**Peroxisomal biogenesis factor 14 (PEX14), Chlorocebus sabaeus**

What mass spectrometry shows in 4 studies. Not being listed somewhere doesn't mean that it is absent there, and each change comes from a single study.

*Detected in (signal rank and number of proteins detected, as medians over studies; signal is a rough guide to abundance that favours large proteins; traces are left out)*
Vero E6 cells: no. 1300 of 5100 (2 studies, 940 to 1600)
Vero E6 cells (Chlorocebus sabaeus with Severe acute respiratory syndrome coronavirus 2): no. 2400 of 4400 (3 studies, 980 to 2900)
COS-7 cells: no. 4900 of 7900 (1 study)